TGGT1_214790 (Glycoprotein) in Toxoplasma gondii

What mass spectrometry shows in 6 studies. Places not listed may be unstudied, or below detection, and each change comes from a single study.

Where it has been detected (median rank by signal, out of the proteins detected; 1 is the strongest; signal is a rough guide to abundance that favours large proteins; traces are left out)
  cultured cells; rank 200 of 2600 (1 study)
  tachyzoites; rank 430 of 4400 (3 studies, 210 to 470)

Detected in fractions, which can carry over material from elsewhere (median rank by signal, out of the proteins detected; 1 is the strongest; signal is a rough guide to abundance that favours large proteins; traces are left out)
  tachyzoites, secreted proteins; rank 96 of 610 (1 study)

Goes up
  cultured human cells; Toxoplasma gondii infection vs uninfected: quantified only in infected (n=6)